# MAP2 – Microtubule-associated protein, Macaca fascicularis

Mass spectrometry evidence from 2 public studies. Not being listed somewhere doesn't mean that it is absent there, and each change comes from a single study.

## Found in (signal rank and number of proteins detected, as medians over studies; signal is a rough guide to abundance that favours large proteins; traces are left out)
cerebral cortex; no. 29 of 5300 (1 study)
spinal cord; no. 170 of 5200 (1 study)

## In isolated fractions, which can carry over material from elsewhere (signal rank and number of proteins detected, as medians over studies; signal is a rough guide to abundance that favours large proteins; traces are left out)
cerebral cortex, synaptosomes; no. 100 of 7900 (1 study)